Os02g0653800 Os02g0653800 protein, Oryza sativa [Q6H8G2]

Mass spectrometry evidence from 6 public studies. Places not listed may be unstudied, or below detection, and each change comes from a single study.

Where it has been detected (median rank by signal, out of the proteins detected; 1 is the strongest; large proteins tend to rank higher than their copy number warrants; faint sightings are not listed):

- leaf [#950 of 7500 (3 studies, 640 to 1400)]
- seed [#1800 of 6000 (1 study)]
- seedling [#1800 of 4200 (1 study)]
- shoot (Oryza sativa with Rhizoctonia solani) [#2000 of 4300 (1 study)]
- shoot [#2100 of 4300 (1 study)]

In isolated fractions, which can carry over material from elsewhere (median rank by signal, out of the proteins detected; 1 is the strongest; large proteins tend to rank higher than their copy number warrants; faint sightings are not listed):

- leaf sheath, plasma membrane [#220 of 1900 (1 study)]